**Mus musculus Mipep (Mitochondrial intermediate peptidase) [A6H611]**

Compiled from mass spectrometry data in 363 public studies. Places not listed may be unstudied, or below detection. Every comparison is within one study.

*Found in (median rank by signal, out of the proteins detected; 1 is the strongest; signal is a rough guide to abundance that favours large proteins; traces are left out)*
cardiomyocytes	#1100 of 3900 (2 studies)
B cells	#1500 of 7500 (1 study)
right ventricle	#1300 of 4900 (3 studies, 1000 to 1400)
brown adipose tissue	#1300 of 4600 (9 studies, middle half 1200 to 1800)
MH22a cells	#1500 of 6300 (1 study)
left atrium	#1400 of 5300 (2 studies, 1100 to 1800)
right atrium	#1400 of 5500 (2 studies, 1100 to 1800)
left ventricle	#1400 of 4800 (5 studies, 870 to 2000)
heart left ventricle	#1300 of 4200 (5 studies, 780 to 2000)
B16-F10 cells	#1900 of 7400 (1 study)
hepatocytes	#1500 of 4900 (4 studies, 1100 to 2100)
quadriceps muscle	#1500 of 4200 (2 studies)
heart	#1500 of 4000 (28 studies, middle half 1200 to 1800)
heart infarct border zone	#1400 of 2900 (1 study)
adipose tissue	#2100 of 6500 (1 study)
gastrocnemius muscle	#1700 of 4100 (3 studies, 1700 to 2300)
soleus muscle	#1800 of 4900 (4 studies, 400 to 2200)
sperm	#1700 of 4200 (3 studies, 980 to 2800)
intestinal organoids	#2000 of 5300 (2 studies, 930 to 3000)
colon epithelial cells	#2200 of 6800 (3 studies, 1800 to 2500)
gastric epithelial cells	#1800 of 4400 (1 study)
urine	#1200 of 2000 (1 study)
ML-1 cells	#2300 of 7000 (1 study)
colon epithelium (Mus musculus with Citrobacter rodentium)	#2300 of 6300 (1 study)
diaphragm	#2300 of 6100 (1 study)
kidney tubules	#2300 of 6100 (2 studies, 2200 to 2300)
round spermatids	#2300 of 6100 (2 studies, 2100 to 2500)
tibialis anterior muscle	#1700 of 3000 (1 study)
cortex	#2300 of 5400 (2 studies, 2000 to 2700)
intestinal epithelial cells	#2800 of 7300 (1 study)
rectus femoris muscle	#1700 of 2700 (1 study)
liver	#2400 of 5300 (64 studies, middle half 1900 to 2700)
retina	#2800 of 7300 (3 studies, 2800 to 4000)
activated CD4+ T cells	#2200 of 4600 (2 studies, 1500 to 2900)
thalamus	#3100 of 8800 (1 study)
muscle	#2000 of 3500 (2 studies, 1800 to 2200)
immortalized macrophages	#2400 of 4900 (1 study)
testis	#2700 of 6600 (6 studies, 2300 to 3600)
cardiac outflow tract	#2700 of 6200 (1 study)
immortalized bone marrow-derived macrophages	#2500 of 5700 (2 studies, 2400 to 2700)
spinal cord macrophages	#3100 of 8400 (1 study)
IMG microglial cells	#3000 of 7700 (2 studies, 2600 to 3400)
mixed forebrain culture	#2000 of 3300 (1 study)
late 2-cell embryo	#2500 of 5200 (2 studies, 2100 to 2900)
cortical neurons	#2800 of 6500 (4 studies, 2000 to 3900)
MII oocytes	#2500 of 5200 (2 studies, 2000 to 3000)
hippocampal neurons	#3000 of 7300 (2 studies, 2600 to 3400)
late 1-cell embryo	#2500 of 5200 (2 studies, 2200 to 2900)
kidney	#2600 of 5500 (22 studies, middle half 2000 to 2900)
skeletal muscle	#2200 of 3800 (9 studies, middle half 1800 to 2400)
small intestine	#3000 of 6900 (1 study)
activated B cells	#3200 of 7800 (2 studies, 3000 to 3500)
glomerulus	#2400 of 4200 (1 study)
spermatogonia	#2900 of 5900 (2 studies, 2800 to 3000)
pancreatic islets	#3500 of 8400 (3 studies, 3200 to 3600)
spinal cord stem cell cultures	#2700 of 4900 (1 study)
cortical neurons (Mus musculus with West Nile virus)	#2600 of 4800 (1 study)
neuroblastoma tumor	#3500 of 8200 (2 studies, 2400 to 4500)
hippocampus	#2900 of 5900 (16 studies, middle half 2600 to 3900)
BV-2 cells	#3200 of 7100 (2 studies, 2600 to 3800)
blood progenitor cells	#3500 of 8300 (1 study)
embryo	#2800 of 5400 (2 studies, 2700 to 2900)
forebrain	#3300 of 7600 (1 study)
epididymal white adipose tissue	#3200 of 6700 (2 studies, 2400 to 3900)
mIMCD3 cells	#2900 of 5400 (1 study)
brain endothelial cells	#2900 of 5500 (3 studies, 2800 to 3600)
LLC cells	#2900 of 5500 (1 study)
NSC-34 cells	#3100 of 6300 (1 study)
nucleus accumbens	#2800 of 5400 (1 study)
fibroblasts	#3100 of 6400 (2 studies, 2800 to 3400)
cortical cultures	#2600 of 4200 (1 study)
stomach	#3500 of 7700 (3 studies, 2900 to 4200)
gastruloids	#2900 of 5500 (1 study)
dentate gyrus	#2700 of 4700 (1 study)
fetal liver HSPCs	#2500 of 3800 (1 study)
lung fibroblasts	#3400 of 7100 (1 study)
anterior presomitic mesoderm	#3600 of 7500 (1 study)
Th2 cells	#3500 of 7200 (2 studies, 3100 to 3800)
C2C12 cells	#3500 of 7200 (1 study)
striatum	#3300 of 6500 (5 studies, 2700 to 5300)
small intestine epithelium	#2900 of 4900 (1 study)
embryonic stem cells	#3100 of 5700 (12 studies, middle half 2300 to 3700)
RAW264.7 cells	#3100 of 5700 (2 studies, 2700 to 3600)
thoracic aorta	#3700 of 7900 (1 study)
brain	#3400 of 6300 (22 studies, middle half 2600 to 3800)
retinal progenitor cells	#2900 of 4700 (1 study)
colon	#3900 of 8200 (4 studies, 1500 to 4900)
somites	#3700 of 7500 (1 study)
spermatocytes	#3600 of 7000 (1 study)
Neuro-2a cells	#3700 of 7200 (2 studies, 3200 to 4100)
cultured hippocampal neurons	#2900 of 4400 (1 study)
B16 cells	#3300 of 5600 (1 study)
N9 microglia	#3500 of 6300 (1 study)
lymph node T cells	#3700 of 7000 (1 study)
cerebral cortex	#3600 of 6800 (5 studies, 3200 to 4200)
LM3 cells	#3400 of 5800 (1 study)
head	#3400 of 5800 (1 study)
Hoxb8 progenitor cells	#3100 of 4800 (1 study)
NIH-3T3 cells	#3300 of 5500 (2 studies, 2900 to 3800)
astrocytes	#3700 of 6800 (2 studies, 3200 to 4300)
CD4+ T cells	#3800 of 7200 (4 studies, 3700 to 4700)
hematopoietic progenitor cells	#3700 of 6600 (1 study)
primary myoblasts	#3500 of 6000 (1 study)
bone marrow	#3900 of 7600 (2 studies, 3600 to 4200)
mini-oocytes	#3500 of 6000 (1 study)
BMA3.1A7 cells	#3400 of 5500 (1 study)
hepatoma cells	#4200 of 8600 (1 study)
podocytes	#3900 of 7400 (1 study)
lung tumor	#3400 of 5500 (1 study)
cortical astrocytes	#3700 of 6500 (1 study)
pluripotent stem cells	#3900 of 7000 (1 study)
glomeruli	#4600 of 9700 (1 study)
J774A.1 cells	#3600 of 5900 (1 study)
colon (Mus musculus with Citrobacter rodentium)	#3200 of 4700 (1 study)
large intestine	#4000 of 7300 (1 study)
bone marrow inflammatory monocytes	#3800 of 6700 (1 study)
midbrain	#3400 of 5100 (1 study)
bone marrow-derived macrophages	#4200 of 8000 (2 studies, 3800 to 4700)
hypothalamus	#4000 of 7100 (3 studies, 3900 to 4500)
subcutaneous adipose tissue	#4500 of 8700 (1 study)
ovary	#4300 of 7900 (1 study)
primary hepatocytes	#3400 of 4900 (2 studies, 3300 to 3400)
posterior presomitic mesoderm	#4200 of 7400 (1 study)
AML cells	#3600 of 5600 (1 study)
prefrontal cortex	#3900 of 6200 (3 studies, 3000 to 3900)
cerebellum	#4000 of 6700 (4 studies, 2900 to 4900)
spleen	#4500 of 8500 (4 studies, 3600 to 4900)
CGR8 cells	#3800 of 6000 (1 study)
intestine	#4500 of 8000 (1 study)
CD8+ T cells	#4100 of 6900 (7 studies, 1600 to 4800)
E0771 cells	#3900 of 6000 (1 study)
gonadal adipose tissue	#4000 of 6400 (1 study)
preosteoclasts	#3800 of 5600 (1 study)
cytotoxic T cells	#4100 of 6600 (5 studies, 3100 to 4600)
embryo head	#4400 of 7400 (1 study)
visceral adipose tissue	#4800 of 8700 (1 study)
Th17 cells	#4100 of 6000 (1 study)
microglia	#4800 of 8500 (2 studies, 3000 to 6600)
embryonic fibroblasts	#4400 of 6900 (10 studies, middle half 3700 to 4900)
T cells	#4400 of 6800 (2 studies, 4300 to 4500)
gonadal white adipocytes	#4700 of 7600 (1 study)
primary neurons	#5100 of 9200 (1 study)
dorsal root ganglion	#4700 of 7900 (3 studies, 2700 to 5300)
thymus	#4800 of 7900 (2 studies, 4700 to 5000)
MIN6 cells	#5100 of 8300 (1 study)
lung	#5200 of 8400 (5 studies, 2500 to 6400)
Hepa 1-6 cells	#5200 of 7800 (1 study)
pancreas	#5100 of 7400 (2 studies, 4800 to 5400)

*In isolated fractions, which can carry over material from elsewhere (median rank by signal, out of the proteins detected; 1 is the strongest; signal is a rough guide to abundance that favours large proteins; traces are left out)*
brown adipose tissue, mitochondria	#360 of 4300 (1 study)
heart left ventricle, soluble fraction	#420 of 5500 (1 study)
heart, mitochondria	#480 of 3000 (1 study)
mesothelial cells, membranes	#960 of 6000 (1 study)
small intestinal epithelial cells, membranes	#1000 of 6400 (1 study)
bone marrow, membranes	#1600 of 8500 (1 study)
liver, cytoplasm	#1500 of 6600 (1 study)
gastrocnemius muscle, soluble fraction	#1300 of 4300 (1 study)

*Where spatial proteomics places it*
mitochondrion	cortical neurons, primary neurons, E14TG2a cells

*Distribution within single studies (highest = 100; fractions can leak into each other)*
liver 100, kidney 69, brain 55
kidney 100, lung 14, spleen 8
BV-2 cells 100, microglia 13, cultured microglia 12
kidney 100, liver 87, brain 54
heart 100, skeletal muscle 76, stomach 62, brain 53, down to spleen 35
fractions of 4T1 cells: blebbisomes 100, motile vesicles 87, 2800 g pellet 17, small extracellular vesicles 17, down to large extracellular vesicles 11

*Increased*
LPS + IL-4 stimulation vs naive [primary B cells from mouse lymph nodes, activated in culture]: 5.5-fold (n=3)
activated vs naive [primary B cells from mouse lymph nodes]: 2.5-fold (n=3)
LPS and IL-4 (24 h) vs naive [CD19+ B cells sorted from lymph nodes of adult C57BL/6 mice]: 3.4-fold (n=3)
anti-CD40 + IL-4 (40 h) vs naive [B cells purified from lymph nodes of adult C57BL/6 mice]: 3.5-fold (n=3)
anti-IgM (40 h) vs naive [B cells purified from lymph nodes of adult C57BL/6 mice]: 3.2-fold (n=3)
anti-IgM + anti-CD40 (40 h) vs naive [B cells purified from lymph nodes of adult C57BL/6 mice]: 5-fold (n=3)
anti-IgM + anti-CD40 + IL-4 (40 h) vs naive [B cells purified from lymph nodes of adult C57BL/6 mice]: 4.1-fold (n=3)
anti-IgM + IL-4 (40 h) vs naive [B cells purified from lymph nodes of adult C57BL/6 mice]: 4-fold (n=3)
CD3/CD28 activation for 48 h vs non-stimulated, empty vector [primary CD4+ T cells from mice transduced with an empty vector]: 1.7-fold (n=4)
CD3/CD28 stimulation for 48 h vs not stimulated, Foxk1 knockout [CD8+ T cells from wild-type mice]: 2.1-fold (n=4)
wild-type C. rodentium-attached cells (6 dpi) vs uninfected [EpCAM+ colonic epithelial cells sorted from distal colon of C57BL/6 mice]: 1.4-fold (n=3)
CRM12 C. rodentium-attached cells (6 dpi) vs uninfected [EpCAM+ colonic epithelial cells sorted from distal colon of C57BL/6 mice]: 1.5-fold (n=3)
CYLD-deficient vs wild-type, day 3 of reprogramming [mouse embryonic fibroblasts and early iPSC colonies during reprogramming with Yamanaka factors]: 1.5-fold (n=3)
CYLD-deficient vs wild-type, day 4 of reprogramming [mouse embryonic fibroblasts and early iPSC colonies during reprogramming with Yamanaka factors]: 2-fold (n=3)
day 3 vs day 0 of reprogramming, wild-type [mouse embryonic fibroblasts and early iPSC colonies during reprogramming with Yamanaka factors]: 1.7-fold (n=3)
day 3 vs day 0 of reprogramming, CYLD-deficient [mouse embryonic fibroblasts and early iPSC colonies during reprogramming with Yamanaka factors]: 2-fold (n=3)
72 h of epiblast-like cell induction vs untreated [mouse embryonic stem cells (E14TG2a) differentiated towards epiblast-like cells]: 1.6-fold (n=4)
serum/LIF steady state vs 2iL ground state [mouse E14Tg2a embryonic stem cells]: quantified only in SL steady state (n=3)
Polrmt knockout vs control [Percoll-purified mitochondria from hearts of mice]: 1.9-fold (n=9)
LPS (6 h) vs untreated [immortalized mouse macrophages (wild type)]: 1.8-fold (n=3)
LPS (6 h) vs untreated, in MARCKS knockout cells [immortalized mouse macrophages with CRISPR MARCKS knockout]: 1.6-fold (n=3)
LPS (24 h) vs untreated, in MARCKS knockout cells [immortalized mouse macrophages with CRISPR MARCKS knockout]: 1.5-fold (n=3)
unilateral ureteral obstruction vs sham operation [kidney of adult mice]: 2.4-fold (n=5)
IMT vs vehicle, both on a high-fat diet [liver tissue of adult male C57BL/6N mice on a high-fat diet]: 1.6-fold (n=3)
long-acting glucagon analogue vs vehicle, chow diet [liver of mice]: 1.6-fold (n=4)
4F mini-oocytes (day 21) vs in vivo fully grown oocytes [oocyte-like cells (mini-oocytes) induced in culture from mouse embryonic stem cells vs fully grown oocytes collected from ovaries of mice]: 1.8-fold (n=3)
Mfn2 knockout vs control, at 8 weeks [YFP-high sorted Purkinje neurons of mice]: 2-fold (n=3)
cold (5 °C) vs thermoneutral (30 °C), 3 weeks [subcutaneous white adipose tissue of male C57BL/6J mice]: 2.2-fold (n=5)

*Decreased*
Eif4a1 knockout vs wild type [splenic B cells from Cd23-cre mice activated for 24 h on CD40L-expressing feeder cells with IL-4]: 1.7-fold (n=3)
cold (6 °C) for 3 days vs thermoneutrality (30 °C) [crude mitochondrial fraction from brown adipose tissue of adult mice]: quantified only in thermoneutral (n=3)
cold (6 °C) for 7 days vs thermoneutrality (30 °C) [crude mitochondrial fraction from brown adipose tissue of adult mice]: quantified only in thermoneutral (n=3)
DSS colitis day 80 vs healthy [decellularized extracellular matrix of colon from mice]: 2.4-fold (n=5)
Usp30 knockout vs wild type, both restimulated with anti-CD3 for 4.5 h [in vitro activated cytotoxic T lymphocytes from mouse, maintained in IL-2]: 2.6-fold (n=4)
Usp30 knockout vs wild type, both restimulated with anti-CD3 for 4.5 h plus cycloheximide [in vitro activated cytotoxic T lymphocytes from mouse, maintained in IL-2]: 2.3-fold (n=4)
48 h vs 0 h [mouse embryonic stem cell-derived gastruloids]: 1.7-fold (n=3)
low arginine vs normal arginine medium, both with DMSO [mouse MBEC4 brain microvascular endothelial cells]: 1.5-fold (n=3)
heat stress vs control [mouse RAW264.7 macrophage cells]: 1.5-fold (n=3)
Pkp2 conditional knockout vs control [right ventricle of mice]: 1.5-fold (n=5)
Mov10l1 conditional knockout vs littermate control [testes of adult mice]: 2.3-fold (n=5)

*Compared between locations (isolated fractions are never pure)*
MoVes vs small EVs [extracellular vesicles from mouse 4T1 breast cancer cells]: 5.8-fold higher (n=3)
MoVes vs large EVs [extracellular vesicles from mouse 4T1 breast cancer cells]: 7.1-fold higher (n=3)
heart vs brown adipose tissue [Mus musculus mitochondria]: 2.9-fold lower (n=5)
kidney vs brain [Mus musculus]: 1.8-fold higher (n=2)
left atrium vs left ventricle [heart tissue of mice]: 1.5-fold lower (n=3)
liver vs brain [Mus musculus]: 1.8-fold higher (n=2)
liver vs brain [Mus musculus]: 1.6-fold higher (n=2)
lung vs kidney [Mus musculus]: 8.4-fold lower (n=3)
lung vs liver, ZT7 [Mus musculus nuclear extract]: 2.6-fold lower (n=3)
lung vs liver, ZT10 [Mus musculus nuclear extract]: 3.4-fold lower (n=3)
right atrium vs right ventricle [heart tissue of mice]: 1.8-fold lower (n=3)